# Equus caballus FBLN5 – Fibulin 5

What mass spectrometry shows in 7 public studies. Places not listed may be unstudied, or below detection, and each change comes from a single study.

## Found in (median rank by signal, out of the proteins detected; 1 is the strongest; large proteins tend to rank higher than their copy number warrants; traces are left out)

- common digital extensor tendon; no. 470 of 3800 (1 study)
- articular cartilage; no. 660 of 3000 (1 study)
- deep digital flexor tendon; no. 760 of 3900 (1 study)
- superficial digital flexor tendon; no. 1000 of 4600 (1 study)
- right atrium; no. 1100 of 3900 (2 studies, 1000 to 1200)
- left atrium; no. 1100 of 3100 (3 studies, 240 to 1400)
- right ventricle; no. 1400 of 4600 (1 study)
- dental pulp; no. 620 of 880 (1 study)
- left ventricle; no. 1400 of 3600 (2 studies, 1400 to 1500)

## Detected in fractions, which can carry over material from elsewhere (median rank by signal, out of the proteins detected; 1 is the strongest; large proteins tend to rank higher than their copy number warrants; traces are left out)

- superficial digital flexor tendon, interfascicular matrix; no. 55 of 370 (1 study)

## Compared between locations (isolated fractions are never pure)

- deep digital flexor tendon vs common digital extensor tendon [Equus caballus]: 1.6x lower (n=19)
- superficial digital flexor tendon vs common digital extensor tendon [Equus caballus]: 1.9x lower (n=19)